# MYH2 (Myosin-2) in Sus scrofa

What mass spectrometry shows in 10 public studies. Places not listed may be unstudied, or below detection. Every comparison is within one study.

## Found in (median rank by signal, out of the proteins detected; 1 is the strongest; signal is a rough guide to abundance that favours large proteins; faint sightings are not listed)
- skeletal muscle (upper arm): no. 7 of 1600 (1 study)
- skeletal muscle (thigh): no. 8 of 1700 (1 study)
- skeletal muscle: no. 12 of 1800 (4 studies, 3 to 20)
- biceps femoris muscle: no. 24 of 910 (1 study)
- vocal fold: no. 33 of 1600 (1 study)
- triceps brachii muscle: no. 27 of 950 (1 study)
- fermented sausage (Sus scrofa with Lactococcus lactis): no. 41 of 1900 (1 study)
- heart left ventricle: no. 180 of 2400 (2 studies, 35 to 320)
- heart: no. 210 of 1400 (1 study)
- blood plasma: no. 300 of 1000 (1 study)
- mandibular alveolar bone: no. 200 of 400 (1 study)

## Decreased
- skeletal muscle of domestic pigs | DMD exon 52 deletion vs wild type, younger than 1 week | 1.8x (n=4)
- skeletal muscle (tibialis cranialis) of 3.5-month-old pigs | Duchenne muscular dystrophy model (DMD exon 52 deletion) vs wild type | 1.8x (n=3)